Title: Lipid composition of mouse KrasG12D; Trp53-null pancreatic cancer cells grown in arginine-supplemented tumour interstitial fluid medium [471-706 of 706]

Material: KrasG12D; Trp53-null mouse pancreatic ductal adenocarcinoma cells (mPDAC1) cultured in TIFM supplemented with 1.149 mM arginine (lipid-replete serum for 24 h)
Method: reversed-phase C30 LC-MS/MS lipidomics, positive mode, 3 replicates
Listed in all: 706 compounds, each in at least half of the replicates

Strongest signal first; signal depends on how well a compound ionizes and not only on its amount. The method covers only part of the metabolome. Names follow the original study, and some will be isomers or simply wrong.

{"Rank": 471, "Metabolite": "PC 14:0_15:1", "Seen in": "3/3"}
{"Rank": 472, "Metabolite": "DG 18:0_22:5", "Seen in": "3/3"}
{"Rank": 473, "Metabolite": "PE 40:3", "Seen in": "3/3"}
{"Rank": 474, "Metabolite": "TG 15:0_20:1_22:1", "Seen in": "3/3"}
{"Rank": 475, "Metabolite": "TG 18:1_19:0_20:3", "Seen in": "3/3"}
{"Rank": 476, "Metabolite": "SM 52:2;O3", "Seen in": "3/3"}
{"Rank": 477, "Metabolite": "PE 20:0_20:4", "Seen in": "3/3"}
{"Rank": 478, "Metabolite": "SM 22:1;O3", "Seen in": "3/3"}
{"Rank": 479, "Metabolite": "HexCer 18:1;O2/21:0", "Seen in": "3/3"}
{"Rank": 480, "Metabolite": "TG 18:4_19:0_19:0", "Seen in": "3/3"}
{"Rank": 481, "Metabolite": "PE O-38:6", "Seen in": "3/3"}
{"Rank": 482, "Metabolite": "PC O-42:4", "Seen in": "3/3"}
{"Rank": 483, "Metabolite": "TG 16:1_16:1_17:1", "Seen in": "3/3"}
{"Rank": 484, "Metabolite": "PE 42:6", "Seen in": "3/3"}
{"Rank": 485, "Metabolite": "PE O-36:1", "Seen in": "3/3"}
{"Rank": 486, "Metabolite": "TG 18:0_30:1", "Seen in": "3/3"}
{"Rank": 487, "Metabolite": "TG O-16:0_22:4_22:5", "Seen in": "3/3"}
{"Rank": 488, "Metabolite": "LPC 22:4", "Seen in": "3/3"}
{"Rank": 489, "Metabolite": "PE 39:3", "Seen in": "3/3"}
{"Rank": 490, "Metabolite": "SM 44:2;O2", "Seen in": "3/3"}
{"Rank": 491, "Metabolite": "LPC 20:3", "Seen in": "3/3"}
{"Rank": 492, "Metabolite": "TG 16:2_22:5_26:4", "Seen in": "3/3"}
{"Rank": 493, "Metabolite": "TG 18:1_18:1_20:5", "Seen in": "3/3"}
{"Rank": 494, "Metabolite": "TG P-6:0_16:3_18:0", "Seen in": "3/3"}
{"Rank": 495, "Metabolite": "DG 16:0_20:4", "Seen in": "3/3"}
{"Rank": 496, "Metabolite": "TG 16:0_18:0_19:1", "Seen in": "3/3"}
{"Rank": 497, "Metabolite": "TG 16:1_16:1_18:3", "Seen in": "3/3"}
{"Rank": 498, "Metabolite": "TG O-18:0_14:1_16:1", "Seen in": "3/3"}
{"Rank": 499, "Metabolite": "SM 52:3;O3", "Seen in": "3/3"}
{"Rank": 500, "Metabolite": "DG O-17:1_20:1", "Seen in": "3/3"}
{"Rank": 501, "Metabolite": "TG O-16:0_18:1_20:1", "Seen in": "3/3"}
{"Rank": 502, "Metabolite": "TG O-43:7_15:0", "Seen in": "3/3"}
{"Rank": 503, "Metabolite": "TG 20:3_22:4_22:5", "Seen in": "3/3"}
{"Rank": 504, "Metabolite": "PE 39:5", "Seen in": "3/3"}
{"Rank": 505, "Metabolite": "PE-Cer 16:1;O2/19:0", "Seen in": "3/3"}
{"Rank": 506, "Metabolite": "PC O-31:1", "Seen in": "3/3"}
{"Rank": 507, "Metabolite": "LPE 20:3", "Seen in": "3/3"}
{"Rank": 508, "Metabolite": "TG 18:1_18:1_26:3", "Seen in": "3/3"}
{"Rank": 509, "Metabolite": "SM 42:0;O2", "Seen in": "3/3"}
{"Rank": 510, "Metabolite": "PC O-36:6", "Seen in": "3/3"}
{"Rank": 511, "Metabolite": "PC 16:3_16:0", "Seen in": "3/3"}
{"Rank": 512, "Metabolite": "PC P-39:10", "Seen in": "3/3"}
{"Rank": 513, "Metabolite": "DG 16:0_18:1", "Seen in": "3/3"}
{"Rank": 514, "Metabolite": "HexCer 20:1;O2/24:1", "Seen in": "3/3"}
{"Rank": 515, "Metabolite": "TG 18:0_20:0_20:4", "Seen in": "3/3"}
{"Rank": 516, "Metabolite": "TG O-16:0_22:5_22:5", "Seen in": "3/3"}
{"Rank": 517, "Metabolite": "SM 44:1;O2", "Seen in": "3/3"}
{"Rank": 518, "Metabolite": "PC O-39:9", "Seen in": "3/3"}
{"Rank": 519, "Metabolite": "PC 39:4", "Seen in": "3/3"}
{"Rank": 520, "Metabolite": "DG 18:1_18:2", "Seen in": "3/3"}
{"Rank": 521, "Metabolite": "PG 16:0_18:1", "Seen in": "3/3"}
{"Rank": 522, "Metabolite": "SM 32:0;O2", "Seen in": "3/3"}
{"Rank": 523, "Metabolite": "SM 35:2;O2", "Seen in": "3/3"}
{"Rank": 524, "Metabolite": "TG 18:1_22:5_24:1", "Seen in": "3/3"}
{"Rank": 525, "Metabolite": "PC 37:1", "Seen in": "3/3"}
{"Rank": 526, "Metabolite": "PS 36:1", "Seen in": "3/3"}
{"Rank": 527, "Metabolite": "TG O-18:0_14:0_14:0", "Seen in": "3/3"}
{"Rank": 528, "Metabolite": "Cer 18:2;O2/23:0", "Seen in": "3/3"}
{"Rank": 529, "Metabolite": "PE 18:2_20:4", "Seen in": "3/3"}
{"Rank": 530, "Metabolite": "LPC 17:1", "Seen in": "3/3"}
{"Rank": 531, "Metabolite": "PC 44:12", "Seen in": "3/3"}
{"Rank": 532, "Metabolite": "PE 40:4", "Seen in": "3/3"}
{"Rank": 533, "Metabolite": "PI 18:0_20:4", "Seen in": "3/3"}
{"Rank": 534, "Metabolite": "HexCer 18:1;O2/14:0", "Seen in": "3/3"}
{"Rank": 535, "Metabolite": "PC 39:6", "Seen in": "3/3"}
{"Rank": 536, "Metabolite": "LPE 20:5", "Seen in": "3/3"}
{"Rank": 537, "Metabolite": "DG 18:1_22:6", "Seen in": "3/3"}
{"Rank": 538, "Metabolite": "SM 19:2;O2", "Seen in": "3/3"}
{"Rank": 539, "Metabolite": "PE 42:5", "Seen in": "3/3"}
{"Rank": 540, "Metabolite": "PC 30:2", "Seen in": "3/3"}
{"Rank": 541, "Metabolite": "TG O-16:0_18:0_20:4", "Seen in": "3/3"}
{"Rank": 542, "Metabolite": "TG 18:2_20:2_20:3", "Seen in": "3/3"}
{"Rank": 543, "Metabolite": "PC 41:5", "Seen in": "3/3"}
{"Rank": 544, "Metabolite": "PC 36:6", "Seen in": "3/3"}
{"Rank": 545, "Metabolite": "TG O-18:1_18:1_22:6", "Seen in": "3/3"}
{"Rank": 546, "Metabolite": "TG O-9:0_16:0_29:1", "Seen in": "3/3"}
{"Rank": 547, "Metabolite": "PC O-35:7", "Seen in": "3/3"}
{"Rank": 548, "Metabolite": "DG O-17:1_22:1", "Seen in": "3/3"}
{"Rank": 549, "Metabolite": "TG O-12:1_6:0_22:4", "Seen in": "3/3"}
{"Rank": 550, "Metabolite": "LPC P-16:2", "Seen in": "3/3"}
{"Rank": 551, "Metabolite": "PC O-18:4/18:2", "Seen in": "3/3"}
{"Rank": 552, "Metabolite": "BMP 22:6_22:6", "Seen in": "3/3"}
{"Rank": 553, "Metabolite": "PC 31:3", "Seen in": "3/3"}
{"Rank": 554, "Metabolite": "TG O-18:0_18:0_22:5", "Seen in": "3/3"}
{"Rank": 555, "Metabolite": "HexCer 19:1;O2/24:1", "Seen in": "3/3"}
{"Rank": 556, "Metabolite": "Cer 18:1;O2/20:0", "Seen in": "3/3"}
{"Rank": 557, "Metabolite": "SM 43:1;O2", "Seen in": "3/3"}
{"Rank": 558, "Metabolite": "SM 18:1;O2/17:0", "Seen in": "3/3"}
{"Rank": 559, "Metabolite": "LPC P-18:3", "Seen in": "3/3"}
{"Rank": 560, "Metabolite": "SM 18:2;O2/18:0", "Seen in": "3/3"}
{"Rank": 561, "Metabolite": "PE 38:6", "Seen in": "3/3"}
{"Rank": 562, "Metabolite": "Cer 19:1;O2/24:1", "Seen in": "3/3"}
{"Rank": 563, "Metabolite": "PC 20:4_21:0", "Seen in": "3/3"}
{"Rank": 564, "Metabolite": "PE O-14:1_18:2", "Seen in": "3/3"}
{"Rank": 565, "Metabolite": "SM 35:1;O2", "Seen in": "3/3"}
{"Rank": 566, "Metabolite": "SM 18:2;O2/24:2", "Seen in": "3/3"}
{"Rank": 567, "Metabolite": "SM 39:1;O3", "Seen in": "3/3"}
{"Rank": 568, "Metabolite": "PC 39:3", "Seen in": "3/3"}
{"Rank": 569, "Metabolite": "PE 40:8", "Seen in": "3/3"}
{"Rank": 570, "Metabolite": "SM 18:1;O2/23:0", "Seen in": "3/3"}
{"Rank": 571, "Metabolite": "PA O-22:3_18:1", "Seen in": "3/3"}
{"Rank": 572, "Metabolite": "DG 11:0_13:0", "Seen in": "3/3"}
{"Rank": 573, "Metabolite": "LPC O-18:2", "Seen in": "3/3"}
{"Rank": 574, "Metabolite": "PE O-18:2_20:1", "Seen in": "3/3"}
{"Rank": 575, "Metabolite": "PC 44:5", "Seen in": "3/3"}
{"Rank": 576, "Metabolite": "TG O-16:1_22:3_22:4", "Seen in": "3/3"}
{"Rank": 577, "Metabolite": "TG O-20:1_16:1_22:5", "Seen in": "3/3"}
{"Rank": 578, "Metabolite": "DG 18:0_20:5", "Seen in": "3/3"}
{"Rank": 579, "Metabolite": "TG 18:0_18:0_24:2", "Seen in": "3/3"}
{"Rank": 580, "Metabolite": "TG 16:0_18:1_25:1", "Seen in": "3/3"}
{"Rank": 581, "Metabolite": "HexCer 42:3;O2", "Seen in": "3/3"}
{"Rank": 582, "Metabolite": "TG 16:1_20:0_24:0", "Seen in": "3/3"}
{"Rank": 583, "Metabolite": "DG O-12:0_22:0", "Seen in": "3/3"}
{"Rank": 584, "Metabolite": "TG O-4:0_16:0_18:4", "Seen in": "3/3"}
{"Rank": 585, "Metabolite": "TG P-9:0_9:0_20:3", "Seen in": "3/3"}
{"Rank": 586, "Metabolite": "PC 36:5", "Seen in": "3/3"}
{"Rank": 587, "Metabolite": "TG 22:4_37:1", "Seen in": "3/3"}
{"Rank": 588, "Metabolite": "TG O-18:1_16:0_16:3", "Seen in": "3/3"}
{"Rank": 589, "Metabolite": "PC 44:2", "Seen in": "3/3"}
{"Rank": 590, "Metabolite": "TG 18:2_22:6_22:6", "Seen in": "3/3"}
{"Rank": 591, "Metabolite": "DG 18:0_18:1", "Seen in": "3/3"}
{"Rank": 592, "Metabolite": "LPE 18:0", "Seen in": "3/3"}
{"Rank": 593, "Metabolite": "BMP 22:5_22:6", "Seen in": "3/3"}
{"Rank": 594, "Metabolite": "TG 14:0_16:1_22:6", "Seen in": "3/3"}
{"Rank": 595, "Metabolite": "TG 22:6_34:4", "Seen in": "3/3"}
{"Rank": 596, "Metabolite": "PE 36:6", "Seen in": "3/3"}
{"Rank": 597, "Metabolite": "PC 37:8", "Seen in": "3/3"}
{"Rank": 598, "Metabolite": "PC P-20:0", "Seen in": "3/3"}
{"Rank": 599, "Metabolite": "DG 16:0_20:3", "Seen in": "3/3"}
{"Rank": 600, "Metabolite": "PC O-40:8", "Seen in": "3/3"}
{"Rank": 601, "Metabolite": "HexCer 18:1;O2/18:4", "Seen in": "3/3"}
{"Rank": 602, "Metabolite": "PA O-16:2_20:3", "Seen in": "3/3"}
{"Rank": 603, "Metabolite": "TG 14:0_14:0_16:1", "Seen in": "2/3"}
{"Rank": 604, "Metabolite": "SM 43:4;O3", "Seen in": "3/3"}
{"Rank": 605, "Metabolite": "LPC 16:0", "Seen in": "3/3"}
{"Rank": 606, "Metabolite": "TG 18:1_22:5_24:0", "Seen in": "3/3"}
{"Rank": 607, "Metabolite": "PC 42:3", "Seen in": "3/3"}
{"Rank": 608, "Metabolite": "PC 35:6", "Seen in": "3/3"}
{"Rank": 609, "Metabolite": "PE O-34:4", "Seen in": "3/3"}
{"Rank": 610, "Metabolite": "PC O-39:5", "Seen in": "3/3"}
{"Rank": 611, "Metabolite": "DG 16:0_22:6", "Seen in": "3/3"}
{"Rank": 612, "Metabolite": "Hex2Cer 40:1;O2", "Seen in": "3/3"}
{"Rank": 613, "Metabolite": "PC 44:1", "Seen in": "3/3"}
{"Rank": 614, "Metabolite": "PC O-37:4", "Seen in": "3/3"}
{"Rank": 615, "Metabolite": "Hex2Cer 18:1;O2/24:0", "Seen in": "3/3"}
{"Rank": 616, "Metabolite": "HexCer 42:1;O2", "Seen in": "3/3"}
{"Rank": 617, "Metabolite": "PE 18:3_20:4", "Seen in": "3/3"}
{"Rank": 618, "Metabolite": "TG 18:2_20:2_24:0", "Seen in": "3/3"}
{"Rank": 619, "Metabolite": "TG 16:0_18:0_23:1", "Seen in": "3/3"}
{"Rank": 620, "Metabolite": "PC 29:2", "Seen in": "3/3"}
{"Rank": 621, "Metabolite": "TG 17:0_32:1", "Seen in": "3/3"}
{"Rank": 622, "Metabolite": "MG O-24:6", "Seen in": "3/3"}
{"Rank": 623, "Metabolite": "CE 24:3", "Seen in": "3/3"}
{"Rank": 624, "Metabolite": "DG 18:0_18:2", "Seen in": "3/3"}
{"Rank": 625, "Metabolite": "PE 32:2", "Seen in": "3/3"}
{"Rank": 626, "Metabolite": "TG 16:0_16:0_24:0", "Seen in": "3/3"}
{"Rank": 627, "Metabolite": "LPC P-20:4", "Seen in": "3/3"}
{"Rank": 628, "Metabolite": "TG O-38:3_16:0", "Seen in": "3/3"}
{"Rank": 629, "Metabolite": "DG 18:0_20:4", "Seen in": "3/3"}
{"Rank": 630, "Metabolite": "PC O-13:0/22:1", "Seen in": "3/3"}
{"Rank": 631, "Metabolite": "TG O-20:1_16:1_18:1", "Seen in": "3/3"}
{"Rank": 632, "Metabolite": "PC O-38:3", "Seen in": "3/3"}
{"Rank": 633, "Metabolite": "TG 18:1_22:6_24:0", "Seen in": "3/3"}
{"Rank": 634, "Metabolite": "TG 22:4_42:1", "Seen in": "3/3"}
{"Rank": 635, "Metabolite": "CE 26:5", "Seen in": "3/3"}
{"Rank": 636, "Metabolite": "TG O-16:0_18:1_22:1", "Seen in": "3/3"}
{"Rank": 637, "Metabolite": "PA O-4:0_15:0", "Seen in": "3/3"}
{"Rank": 638, "Metabolite": "PC 19:2", "Seen in": "3/3"}
{"Rank": 639, "Metabolite": "TG 16:0_20:3_24:0", "Seen in": "3/3"}
{"Rank": 640, "Metabolite": "Cer 18:1;O2/24:0", "Seen in": "3/3"}
{"Rank": 641, "Metabolite": "TG 17:1_18:1_24:1", "Seen in": "3/3"}
{"Rank": 642, "Metabolite": "TG 22:6_40:1", "Seen in": "3/3"}
{"Rank": 643, "Metabolite": "PE 42:1", "Seen in": "3/3"}
{"Rank": 644, "Metabolite": "DG 17:0_20:4", "Seen in": "3/3"}
{"Rank": 645, "Metabolite": "LPC O-22:6", "Seen in": "3/3"}
{"Rank": 646, "Metabolite": "CE 24:6", "Seen in": "3/3"}
{"Rank": 647, "Metabolite": "PC 31:2", "Seen in": "3/3"}
{"Rank": 648, "Metabolite": "TG 20:0_20:1_20:3", "Seen in": "3/3"}
{"Rank": 649, "Metabolite": "TG O-18:0_18:1_22:4", "Seen in": "3/3"}
{"Rank": 650, "Metabolite": "PC O-31:0", "Seen in": "3/3"}
{"Rank": 651, "Metabolite": "DG O-15:1_20:1", "Seen in": "2/3"}
{"Rank": 652, "Metabolite": "TG 16:0_22:6_24:1", "Seen in": "3/3"}
{"Rank": 653, "Metabolite": "TG 12:0_16:3_20:0", "Seen in": "3/3"}
{"Rank": 654, "Metabolite": "PC 31:1", "Seen in": "3/3"}
{"Rank": 655, "Metabolite": "PC 44:6", "Seen in": "3/3"}
{"Rank": 656, "Metabolite": "TG 52:7", "Seen in": "3/3"}
{"Rank": 657, "Metabolite": "PC 38:7", "Seen in": "2/3"}
{"Rank": 658, "Metabolite": "PC 40:9", "Seen in": "3/3"}
{"Rank": 659, "Metabolite": "PC O-18:4/22:1", "Seen in": "3/3"}
{"Rank": 660, "Metabolite": "LPC 20:1", "Seen in": "3/3"}
{"Rank": 661, "Metabolite": "PC O-18:3/16:0", "Seen in": "3/3"}
{"Rank": 662, "Metabolite": "DG 18:0_20:3", "Seen in": "3/3"}
{"Rank": 663, "Metabolite": "TG 12:0_18:3_20:0", "Seen in": "3/3"}
{"Rank": 664, "Metabolite": "TG 22:6_40:0", "Seen in": "3/3"}
{"Rank": 665, "Metabolite": "PE 38:8", "Seen in": "3/3"}
{"Rank": 666, "Metabolite": "PC 17:0_22:6", "Seen in": "3/3"}
{"Rank": 667, "Metabolite": "PC 34:5", "Seen in": "3/3"}
{"Rank": 668, "Metabolite": "LPC 20:5", "Seen in": "3/3"}
{"Rank": 669, "Metabolite": "DG 18:0_18:0", "Seen in": "2/3"}
{"Rank": 670, "Metabolite": "PC 29:0", "Seen in": "3/3"}
{"Rank": 671, "Metabolite": "PC O-38:2", "Seen in": "3/3"}
{"Rank": 672, "Metabolite": "DG 20:1_20:4", "Seen in": "3/3"}
{"Rank": 673, "Metabolite": "PE P-18:0_23:1", "Seen in": "3/3"}
{"Rank": 674, "Metabolite": "TG O-20:0_16:2_18:1", "Seen in": "3/3"}
{"Rank": 675, "Metabolite": "TG 18:1_20:4_21:1", "Seen in": "3/3"}
{"Rank": 676, "Metabolite": "TG 16:0_18:0_18:3", "Seen in": "3/3"}
{"Rank": 677, "Metabolite": "PC 30:3", "Seen in": "3/3"}
{"Rank": 678, "Metabolite": "PC 32:3", "Seen in": "3/3"}
{"Rank": 679, "Metabolite": "PC 32:4", "Seen in": "3/3"}
{"Rank": 680, "Metabolite": "DG O-16:0_22:5", "Seen in": "3/3"}
{"Rank": 681, "Metabolite": "PC O-40:3", "Seen in": "3/3"}
{"Rank": 682, "Metabolite": "TG O-16:0_16:0_18:3", "Seen in": "3/3"}
{"Rank": 683, "Metabolite": "PC O-33:1", "Seen in": "3/3"}
{"Rank": 684, "Metabolite": "CAR 13:0", "Seen in": "3/3"}
{"Rank": 685, "Metabolite": "PC 28:1", "Seen in": "3/3"}
{"Rank": 686, "Metabolite": "TG 18:1_20:2_22:5", "Seen in": "3/3"}
{"Rank": 687, "Metabolite": "DG O-18:0_22:5", "Seen in": "3/3"}
{"Rank": 688, "Metabolite": "DG O-18:0_22:6", "Seen in": "3/3"}
{"Rank": 689, "Metabolite": "PC O-37:9", "Seen in": "3/3"}
{"Rank": 690, "Metabolite": "HexCer 42:4;O2", "Seen in": "3/3"}
{"Rank": 691, "Metabolite": "PC 35:3", "Seen in": "3/3"}
{"Rank": 692, "Metabolite": "TG 16:0_18:3_20:0", "Seen in": "3/3"}
{"Rank": 693, "Metabolite": "PE 18:3_18:2", "Seen in": "3/3"}
{"Rank": 694, "Metabolite": "PC 36:7", "Seen in": "3/3"}
{"Rank": 695, "Metabolite": "PC O-32:3", "Seen in": "3/3"}
{"Rank": 696, "Metabolite": "DG O-18:1_22:6", "Seen in": "3/3"}
{"Rank": 697, "Metabolite": "PE O-40:8", "Seen in": "3/3"}
{"Rank": 698, "Metabolite": "PC 33:5", "Seen in": "2/3"}
{"Rank": 699, "Metabolite": "TG 16:1_18:2_18:3", "Seen in": "2/3"}
{"Rank": 700, "Metabolite": "TG 18:2_18:3_18:4", "Seen in": "2/3"}
{"Rank": 701, "Metabolite": "TG 18:0_20:0_20:6", "Seen in": "2/3"}
{"Rank": 702, "Metabolite": "PC 37:9", "Seen in": "3/3"}
{"Rank": 703, "Metabolite": "PE 40:9", "Seen in": "3/3"}
{"Rank": 704, "Metabolite": "PE O-16:1_18:3", "Seen in": "2/3"}
{"Rank": 705, "Metabolite": "PC 33:6", "Seen in": "2/3"}
{"Rank": 706, "Metabolite": "PE P-18:3_22:6", "Seen in": "2/3"}